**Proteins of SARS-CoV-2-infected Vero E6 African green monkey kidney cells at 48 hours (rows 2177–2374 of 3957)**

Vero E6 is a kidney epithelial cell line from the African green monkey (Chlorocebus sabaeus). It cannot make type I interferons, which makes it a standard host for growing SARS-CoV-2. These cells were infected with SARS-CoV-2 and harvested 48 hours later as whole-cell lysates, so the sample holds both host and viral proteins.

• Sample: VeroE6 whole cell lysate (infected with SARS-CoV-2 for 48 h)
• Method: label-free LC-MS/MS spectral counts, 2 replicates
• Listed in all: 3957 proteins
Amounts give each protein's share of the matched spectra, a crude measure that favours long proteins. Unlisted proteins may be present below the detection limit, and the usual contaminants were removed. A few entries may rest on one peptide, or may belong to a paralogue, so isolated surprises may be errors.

2177. PREDICTED secernin-1 isoform X1 (XP_007979928.1) — 56 ppm
2178. PREDICTED SH3 domain-binding glutamic acid-rich-like protein 2 isoform X1 (XP_008004615.1) — 56 ppm
2179. PREDICTED dynein heavy chain 10, axonemal isoform X1 (XP_008003340.1) — 56 ppm
2180. PREDICTED ARF GTPase-activating protein GIT1 isoform X1 (XP_008009084.1) — 56 ppm
2181. PREDICTED ubiquitin thioesterase otulin (XP_007959434.1) — 56 ppm
2182. PREDICTED centromere\kinetochore protein zw10 homolog (XP_008019813.1) — 56 ppm
2183. PREDICTED transcription elongation factor SPT5 isoform X1 (XP_007994974.1) — 56 ppm
2184. PREDICTED NACHT, LRR and PYD domains-containing protein 3 isoform X1 (XP_007988243.1) — 56 ppm
2185. PREDICTED gem-associated protein 5 isoform X1 (XP_008013301.1) — 56 ppm
2186. PREDICTED ubiquinol-cytochrome-c reductase complex assembly factor 1 isoform X1 (XP_007961371.1) — 56 ppm
2187. PREDICTED metastasis-associated protein MTA3 isoform X5 (XP_007969010.1) — 56 ppm
2188. PREDICTED pre-mRNA-splicing factor SPF27 (XP_007975672.1) — 56 ppm
2189. PREDICTED hepatocyte nuclear factor 1-beta isoform X1 (XP_008009313.1) — 56 ppm
2190. PREDICTED serine\arginine-rich splicing factor 11 isoform X1 (XP_007976506.1) — 56 ppm
2191. PREDICTED rootletin isoform X1 (XP_007978524.1) — 56 ppm
2192. PREDICTED Krueppel-like factor 11 isoform X1 (XP_007969698.1) — 56 ppm
2193. PREDICTED class E basic helix-loop-helix protein 23 (XP_008009654.1) — 56 ppm
2194. PREDICTED E3 ubiquitin-protein ligase HECW1 isoform X1 (XP_007979701.1) — 56 ppm
2195. PREDICTED pleckstrin isoform X1 (XP_007968596.1) — 56 ppm
2196. PREDICTED phosphatidylinositol glycan anchor biosynthesis class U protein isoform X1 (XP_008019617.1) — 56 ppm
2197. PREDICTED 28S ribosomal protein S34, mitochondrial (XP_007980018.1) — 56 ppm
2198. PREDICTED serine\threonine-protein kinase OSR1 isoform X1 (XP_007969940.1) — 56 ppm
2199. PREDICTED LOW QUALITY PROTEIN probable ATP-dependent RNA helicase DDX27 (XP_008012716.1) — 56 ppm
2200. PREDICTED zinc finger homeobox protein 3 isoform X1 (XP_007991979.1) — 56 ppm
2201. PREDICTED potassium-transporting ATPase alpha chain 1 (XP_007994570.1) — 56 ppm
2202. PREDICTED polyadenylate-binding protein-interacting protein 1 isoform X1 (XP_007959711.1) — 56 ppm
2203. PREDICTED lysosomal alpha-mannosidase isoform X1 (XP_007993590.1) — 56 ppm
2204. MHC class 1 protein (CZT87565.1) — 56 ppm
2205. PREDICTED dnaJ homolog subfamily C member 7 isoform X1 (XP_008010875.1) — 56 ppm
2206. PREDICTED malonyl-CoA-acyl carrier protein transacylase, mitochondrial isoform X1 (XP_007974192.1) — 56 ppm
2207. PREDICTED guanine nucleotide-binding protein-like 1 (XP_007971436.1) — 56 ppm
2208. PREDICTED serine\threonine-protein kinase N2 isoform X1 (XP_007976244.1) — 56 ppm
2209. PREDICTED signal transducer and activator of transcription 3 isoform X1 (XP_008010827.1) — 56 ppm
2210. PREDICTED something about silencing protein 10 (XP_007997009.1) — 56 ppm
2211. PREDICTED polypeptide N-acetylgalactosaminyltransferase 2 isoform X1 (XP_007987953.1) — 56 ppm
2212. PREDICTED histone H3 (XP_008018003.1) — 55 ppm
2213. PREDICTED COP9 signalosome complex subunit 6 (XP_008016784.1) — 55 ppm
2214. PREDICTED zinc finger protein with KRAB and SCAN domains 3 isoform X1 (XP_007971539.1) — 51 ppm, detected in 1 of 2
2215. PREDICTED dedicator of cytokinesis protein 7 isoform X1 (XP_007976687.1) — 50 ppm
2216. PREDICTED tumor suppressor p53-binding protein 1 isoform X1 (XP_008015039.1) — 50 ppm
2217. PREDICTED spermatogenesis-associated protein 31A3 isoform X6 (XP_007968049.1) — 50 ppm
2218. PREDICTED phosphatidylinositol 3-kinase catalytic subunit type 3 isoform X1 (XP_007972369.1) — 50 ppm
2219. PREDICTED histone deacetylase 9 isoform X1 (XP_007980130.1) — 50 ppm
2220. PREDICTED copine-2 isoform X1 (XP_007991605.1) — 50 ppm
2221. PREDICTED cirhin isoform X1 (XP_007992021.1) — 50 ppm
2222. PREDICTED spectrin beta chain, non-erythrocytic 5 (XP_008015127.1) — 50 ppm
2223. PREDICTED centromere-associated protein E isoform X1 (XP_007997617.1) — 50 ppm
2224. PREDICTED intersectin-2 isoform X1 (XP_007969504.1) — 50 ppm
2225. PREDICTED LOW QUALITY PROTEIN killin (XP_007961661.1) — 50 ppm
2226. PREDICTED probable global transcription activator SNF2L1 isoform X1 (XP_007990834.1) — 50 ppm
2227. PREDICTED melanoma inhibitory activity protein 3 isoform X1 (XP_007986563.1) — 50 ppm
2228. PREDICTED PR domain zinc finger protein 16 isoform X7 (XP_007979072.1) — 50 ppm
2229. PREDICTED transcription regulator protein BACH2 isoform X1 (XP_008004814.1) — 50 ppm
2230. PREDICTED putative RNA-binding protein Luc7-like 1 isoform X1 (XP_007977981.1) — 50 ppm
2231. PREDICTED tumor protein p53-inducible protein 11 (XP_007998967.1) — 50 ppm
2232. PREDICTED cytochrome b-c1 complex subunit Rieske, mitochondrial (XP_007994309.1) — 50 ppm
2233. PREDICTED vitrin isoform X1 (XP_007969147.1) — 50 ppm
2234. PREDICTED inhibitor of nuclear factor kappa-B kinase-interacting protein isoform X2 (XP_008002538.1) — 50 ppm
2235. PREDICTED TBC1 domain family member 2A isoform X1 (XP_007966807.1) — 50 ppm
2236. PREDICTED DCN1-like protein 1 isoform X1 (XP_007970168.1) — 50 ppm
2237. 2'-O-ribose methyltransferase (YP_009725311.1) from Severe acute respiratory syndrome coronavirus 2 — 50 ppm
2238. PREDICTED phosphatidylserine synthase 2 isoform X1 (XP_008009659.1) — 50 ppm
2239. PREDICTED protein-methionine sulfoxide oxidase MICAL3 isoform X1 (XP_007973022.1) — 50 ppm
2240. PREDICTED alpha-tectorin isoform X1 (XP_008019423.1) — 50 ppm
2241. PREDICTED 5'-nucleotidase domain-containing protein 3 (XP_008002643.1) — 50 ppm
2242. PREDICTED LOW QUALITY PROTEIN proteasome assembly chaperone 4 (XP_007972014.1) — 50 ppm
2243. PREDICTED COMM domain-containing protein 4 (XP_008013992.1) — 50 ppm
2244. PREDICTED notchless protein homolog 1 (XP_008009238.1) — 50 ppm
2245. PREDICTED integrator complex subunit 1 isoform X1 (XP_008017069.1) — 50 ppm
2246. PREDICTED receptor tyrosine-protein kinase erbB-2 (XP_008011036.1) — 50 ppm
2247. PREDICTED MMS19 nucleotide excision repair protein homolog isoform X1 (XP_007961925.1) — 50 ppm
2248. PREDICTED treacle protein isoform X1 (XP_008013173.1) — 50 ppm
2249. PREDICTED nucleolar transcription factor 1 isoform X1 (XP_008010622.1) — 50 ppm
2250. PREDICTED DNA polymerase zeta catalytic subunit isoform X1 (XP_008005514.1) — 50 ppm
2251. PREDICTED saccharopine dehydrogenase-like oxidoreductase isoform X1 (XP_007988226.1) — 50 ppm
2252. PREDICTED LOW QUALITY PROTEIN protein eyes shut homolog (XP_008011799.1) — 50 ppm
2253. PREDICTED 39S ribosomal protein L17, mitochondrial (XP_008006605.1) — 50 ppm
2254. PREDICTED 5'-nucleotidase domain-containing protein 1 (XP_008005467.1) — 50 ppm
2255. PREDICTED leucine-rich repeat-containing protein 9 isoform X1 (XP_007985031.1) — 50 ppm
2256. PREDICTED 28S ribosomal protein S30, mitochondrial (XP_007959725.1) — 50 ppm
2257. PREDICTED acyl-coenzyme A thioesterase 13 (XP_007971737.1) — 50 ppm
2258. PREDICTED transmembrane protein 177 isoform X1 (XP_007962904.1) — 50 ppm
2259. PREDICTED succinyl-CoA ligase (XP_007958565.1) — 50 ppm
2260. PREDICTED WASH complex subunit FAM21A isoform X1 (XP_007960698.1) — 50 ppm
2261. PREDICTED connector enhancer of kinase suppressor of ras 2 isoform X1 (XP_007989457.1) — 50 ppm
2262. PREDICTED calmodulin-binding transcription activator 1 isoform X3 (XP_007978896.1) — 50 ppm
2263. PREDICTED hepatocyte growth factor-regulated tyrosine kinase substrate (XP_008011449.1) — 50 ppm
2264. PREDICTED V-type proton ATPase 116 kDa subunit a isoform 2 (XP_008003328.1) — 50 ppm
2265. PREDICTED NAD-dependent protein deacetylase sirtuin-3, mitochondrial isoform X1 (XP_007996052.1) — 50 ppm
2266. PREDICTED LOW QUALITY PROTEIN uncharacterized protein KIAA1614 homolog (XP_007987495.1) — 50 ppm
2267. PREDICTED protein phosphatase 1 regulatory subunit 21 isoform X1 (XP_007968888.1) — 50 ppm
2268. PREDICTED cleavage stimulation factor subunit 3 (XP_008017262.1) — 50 ppm
2269. PREDICTED importin subunit alpha-3 (XP_008006722.1) — 50 ppm
2270. PREDICTED GDP-fucose protein O-fucosyltransferase 2 isoform X1 (XP_007968608.1) — 50 ppm
2271. PREDICTED cyclin-dependent kinase 5 isoform X1 (XP_007981668.1) — 50 ppm
2272. PREDICTED ATP-dependent RNA helicase DDX19B isoform X4 (XP_007991846.1) — 50 ppm
2273. PREDICTED vacuolar protein sorting-associated protein 29-like (XP_008003554.1) — 50 ppm
2274. PREDICTED ryanodine receptor 1 isoform X1 (XP_007994881.1) — 50 ppm
2275. PREDICTED methionine aminopeptidase 1 (XP_007997540.1) — 50 ppm
2276. PREDICTED serine\threonine-protein phosphatase PP1-gamma catalytic subunit (XP_008003588.1) — 50 ppm
2277. PREDICTED ras-related protein Rap-2c (XP_007990910.1) — 50 ppm
2278. PREDICTED zinc transporter SLC39A7 isoform X1 (XP_007971155.1) — 50 ppm
2279. PREDICTED alpha\beta hydrolase domain-containing protein 14B isoform X1 (XP_007982636.1) — 50 ppm
2280. PREDICTED oxidation resistance protein 1 isoform X1 (XP_007999526.1) — 50 ppm
2281. PREDICTED engulfment and cell motility protein 1 isoform X6 (XP_007979791.1) — 50 ppm
2282. PREDICTED leucine-rich repeat neuronal protein 3 (XP_007980798.1) — 50 ppm
2283. PREDICTED transmembrane protein 33 isoform X1 (XP_008015716.1) — 50 ppm
2284. PREDICTED uncharacterized protein LOC103246117 (XP_008015620.1) — 50 ppm
2285. PREDICTED probable ATP-dependent RNA helicase DHX36 isoform X1 (XP_008006851.1) — 50 ppm
2286. PREDICTED trinucleotide repeat-containing gene 18 protein isoform X1 (XP_008016971.1) — 50 ppm
2287. PREDICTED transgelin (XP_008019196.1) — 50 ppm
2288. PREDICTED retrotransposon-like protein 1 (XP_007986055.1) — 50 ppm
2289. PREDICTED putative Polycomb group protein ASXL1 isoform X1 (XP_008018686.1) — 50 ppm
2290. PREDICTED LOW QUALITY PROTEIN 182 kDa tankyrase-1-binding protein (XP_007996669.1) — 50 ppm
2291. PREDICTED 5'-AMP-activated protein kinase catalytic subunit alpha-1 isoform X1 (XP_007959659.1) — 50 ppm
2292. PREDICTED U3 small nucleolar RNA-associated protein 15 homolog (XP_007973368.1) — 50 ppm
2293. PREDICTED kinetochore-associated protein 1 isoform X1 (XP_008003243.1) — 49 ppm
2294. PREDICTED nucleoredoxin (XP_008007939.1) — 49 ppm
2295. PREDICTED transcription factor E2F5 isoform X1 (XP_007999189.1) — 49 ppm
2296. PREDICTED exosome complex component RRP41 (XP_008000070.1) — 49 ppm
2297. PREDICTED dnaJ homolog subfamily C member 3 isoform X1 (XP_007958895.1) — 49 ppm
2298. PREDICTED 39S ribosomal protein L1, mitochondrial isoform X1 (XP_007997177.1) — 49 ppm
2299. PREDICTED protein cornichon homolog 4 isoform X1 (XP_007986525.1) — 49 ppm
2300. PREDICTED LOW QUALITY PROTEIN cullin-5 (XP_008018936.1) — 49 ppm
2301. PREDICTED transcription elongation factor B polypeptide 2 (XP_007981230.1) — 49 ppm
2302. PREDICTED coxsackievirus and adenovirus receptor (XP_007964992.1) — 49 ppm
2303. PREDICTED fatty-acid amide hydrolase 1 isoform X1 (XP_007977090.1) — 49 ppm
2304. PREDICTED vacuolar protein-sorting-associated protein 36 isoform X1 (XP_007958674.1) — 49 ppm
2305. PREDICTED CREB-binding protein (XP_007989557.1) — 49 ppm
2306. PREDICTED coiled-coil domain-containing protein 73 isoform X1 (XP_008000879.1) — 49 ppm
2307. PREDICTED BTB\POZ domain-containing protein KCTD12 (XP_007958792.1) — 49 ppm
2308. PREDICTED 39S ribosomal protein L10, mitochondrial isoform X1 (XP_008011152.1) — 49 ppm
2309. PREDICTED putative pre-mRNA-splicing factor ATP-dependent RNA helicase DHX16 (XP_007971418.1) — 49 ppm
2310. PREDICTED exocyst complex component 5 isoform X1 (XP_007984984.1) — 49 ppm
2311. PREDICTED ligand-dependent corepressor isoform X8 (XP_007961914.1) — 49 ppm
2312. PREDICTED acyl-coenzyme A thioesterase 8 isoform X1 (XP_008013891.1) — 49 ppm
2313. PREDICTED threonine synthase-like 2 isoform X1 (XP_008006669.1) — 49 ppm
2314. PREDICTED protein pelota homolog (XP_007970328.1) — 49 ppm
2315. PREDICTED ras-related protein Rab-8B (XP_008014532.1) — 49 ppm
2316. PREDICTED ubiquitin-like-conjugating enzyme ATG3 (XP_007984010.1) — 49 ppm
2317. PREDICTED kinesin-like protein KIF21A isoform X1 (XP_008001033.1) — 49 ppm
2318. PREDICTED desmoplakin isoform X1 (XP_007971944.1) — 49 ppm
2319. PREDICTED ubiquitin carboxyl-terminal hydrolase 10 isoform X1 (XP_007992428.1) — 49 ppm
2320. PREDICTED heat shock 70 kDa protein 14 isoform X1 (XP_008000530.1) — 49 ppm
2321. PREDICTED WD repeat-containing protein 82 (XP_007982672.1) — 49 ppm
2322. PREDICTED O-acetyl-ADP-ribose deacetylase 1 isoform X1 (XP_007970837.1) — 49 ppm
2323. PREDICTED cytochrome b-c1 complex subunit 9 isoform X1 (XP_007973542.1) — 49 ppm
2324. PREDICTED T-lymphoma invasion and metastasis-inducing protein 2 isoform X1 (XP_008005854.1) — 49 ppm
2325. PREDICTED mRNA cap guanine-N7 methyltransferase (XP_007972953.1) — 49 ppm
2326. PREDICTED probable G-protein coupled receptor 141 isoform X1 (XP_007979771.1) — 49 ppm
2327. PREDICTED DDB1- and CUL4-associated factor 7 (XP_008010350.1) — 49 ppm
2328. PREDICTED mannose-6-phosphate isomerase isoform X1 (XP_008014046.1) — 49 ppm
2329. PREDICTED caspase recruitment domain-containing protein 11 (XP_008017156.1) — 49 ppm
2330. PREDICTED transducin beta-like protein 2 (XP_008016536.1) — 49 ppm
2331. PREDICTED DNA ligase 3 isoform X1 (XP_008009210.1) — 49 ppm
2332. PREDICTED nucleoporin NDC1 isoform X1 (XP_007976878.1) — 49 ppm
2333. PREDICTED huntingtin-interacting protein 1-related protein isoform X1 (XP_008003259.1) — 49 ppm
2334. PREDICTED fructose-2,6-bisphosphatase TIGAR (XP_007965464.1) — 49 ppm
2335. PREDICTED poly (XP_007982622.1) — 49 ppm
2336. PREDICTED vesicle transport protein GOT1B isoform X1 (XP_007966060.1) — 49 ppm
2337. PREDICTED protein FAM198B (XP_007998292.1) — 49 ppm
2338. PREDICTED LOW QUALITY PROTEIN centrosome and spindle pole-associated protein 1 (XP_007998989.1) — 49 ppm
2339. PREDICTED CD59 glycoprotein isoform X1 (XP_008000667.1) — 49 ppm
2340. PREDICTED ceramide synthase 2 (XP_008017479.1) — 49 ppm
2341. PREDICTED mitochondrial glutamate carrier 1 (XP_007992652.1) — 49 ppm
2342. PREDICTED protein-glutamine gamma-glutamyltransferase 5 (XP_008015057.1) — 49 ppm
2343. PREDICTED RNA polymerase II-associated protein 3 isoform X1 (XP_008001180.1) — 49 ppm
2344. PREDICTED glutathione reductase, mitochondrial (XP_007960290.1) — 49 ppm
2345. PREDICTED protein unc-80 homolog isoform X1 (XP_007964290.1) — 49 ppm
2346. PREDICTED NADH dehydrogenase [ubiquinone] 1 beta subcomplex subunit 10 (XP_007980156.1) — 49 ppm
2347. PREDICTED uridine-cytidine kinase 2 (XP_007987883.1) — 49 ppm
2348. PREDICTED nicastrin isoform X1 (XP_007974684.1) — 49 ppm
2349. PREDICTED bifunctional epoxide hydrolase 2 isoform X1 (XP_007960186.1) — 49 ppm
2350. PREDICTED neurofascin isoform X1 (XP_007986960.1) — 49 ppm
2351. PREDICTED serine\threonine-protein kinase MRCK alpha isoform X1 (XP_007986418.1) — 49 ppm
2352. PREDICTED omega-amidase NIT2 isoform X1 (XP_007984248.1) — 49 ppm
2353. PREDICTED armadillo repeat-containing protein 1 isoform X1 (XP_007998954.1) — 49 ppm
2354. PREDICTED LOW QUALITY PROTEIN lipoma-preferred partner (XP_008007699.1) — 49 ppm
2355. PREDICTED GMP reductase 2 isoform X1 (XP_007984501.1) — 49 ppm
2356. PREDICTED metal transporter CNNM2 isoform X1 (XP_007962187.1) — 49 ppm
2357. PREDICTED uncharacterized protein C2orf47 homolog, mitochondrial (XP_007963960.1) — 49 ppm
2358. PREDICTED kinesin-associated protein 3 isoform X1 (XP_007987739.1) — 49 ppm
2359. PREDICTED TATA element modulatory factor isoform X1 (XP_007983124.1) — 49 ppm
2360. PREDICTED high mobility group protein B2 (XP_007998463.1) — 49 ppm
2361. PREDICTED protein LSM12 homolog (XP_008010667.1) — 49 ppm
2362. PREDICTED transmembrane 9 superfamily member 4 isoform X1 (XP_008018593.1) — 49 ppm
2363. PREDICTED UPF0585 protein C16orf13 homolog isoform X3 (XP_007978513.1) — 49 ppm
2364. PREDICTED TBC1 domain family member 1 isoform X1 (XP_008015846.1) — 49 ppm
2365. PREDICTED abl interactor 2 isoform X1 (XP_007964112.1) — 49 ppm
2366. PREDICTED elongator complex protein 3 isoform X1 (XP_007960207.1) — 49 ppm
2367. PREDICTED tumor protein D52 isoform X1 (XP_007999142.1) — 49 ppm
2368. PREDICTED lysine-specific demethylase 2A isoform X1 (XP_007967071.1) — 49 ppm
2369. PREDICTED integrin beta-4 isoform X1 (XP_008009921.1) — 49 ppm
2370. PREDICTED exocyst complex component 3 (XP_007959252.1) — 49 ppm
2371. PREDICTED pseudouridine-5'-monophosphatase isoform X1 (XP_007989160.1) — 49 ppm
2372. PREDICTED 39S ribosomal protein L55, mitochondrial (XP_007986390.1) — 49 ppm
2373. PREDICTED lysophospholipid acyltransferase 5 (XP_007965640.1) — 49 ppm
2374. PREDICTED GRAM domain-containing protein 4 isoform X1 (XP_007974303.1) — 49 ppm